== Cntfr – Ciliary neurotrophic factor receptor subunit alpha, Rattus norvegicus ==

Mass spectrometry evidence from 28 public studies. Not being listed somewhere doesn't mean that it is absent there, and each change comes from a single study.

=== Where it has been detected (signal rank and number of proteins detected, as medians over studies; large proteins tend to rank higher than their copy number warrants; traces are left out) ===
INS-1 cells — no. 800 of 5000 (1 study)
urine — no. 730 of 1900 (1 study)
INS-1E cells — no. 1900 of 10000 (1 study)
lateral septum — no. 1500 of 3800 (1 study)
INS-1 832/13 cells — no. 1400 of 3200 (1 study)
spinal cord — no. 1900 of 6200 (3 studies, 1900 to 2800)
medial amygdala — no. 1800 of 4500 (1 study)
hippocampus — no. 1900 of 4800 (7 studies, 1800 to 3100)
cortical neurons — no. 1900 of 4700 (1 study)
cochlea — no. 1300 of 2000 (1 study)
cultured neuronal cells — no. 2400 of 6300 (1 study)
neocortex — no. 1800 of 3300 (1 study)
brain — no. 2000 of 3900 (3 studies, 1600 to 2500)
nucleus accumbens — no. 2600 of 5900 (2 studies, 2500 to 2700)
trigeminal ganglion — no. 3000 of 4800 (1 study)
frontal cortex — no. 3400 of 5800 (2 studies, 2700 to 4100)
primitive heart tube — no. 4100 of 7100 (1 study)
neurointermediate lobe of pituitary — no. 4300 of 6800 (1 study)
heart primordium — no. 4900 of 7200 (1 study)

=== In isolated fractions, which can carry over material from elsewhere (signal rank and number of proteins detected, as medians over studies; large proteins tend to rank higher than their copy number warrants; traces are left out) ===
cortical neurons, cell surface — no. 49 of 830 (1 study)
INS-1E cells, nucleus — no. 560 of 9300 (1 study)
cultured neuronal cells, culture medium — no. 320 of 2900 (1 study)
INS-1E cells, membranes — no. 2100 of 9300 (1 study)

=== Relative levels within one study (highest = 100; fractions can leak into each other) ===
fractions of INS-1E cells: nucleus 100, whole 13, membranes 10, cytoplasm 2

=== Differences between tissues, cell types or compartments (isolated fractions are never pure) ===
Rattus norvegicus INS-1E cells | cytoplasm vs total lysate | 7.5-fold lower (n=3)
Rattus norvegicus INS-1E cells | membrane fraction vs total lysate | 1.5-fold lower (n=3)
Rattus norvegicus INS-1E cells | nucleus vs total lysate | 6.8-fold higher (n=3)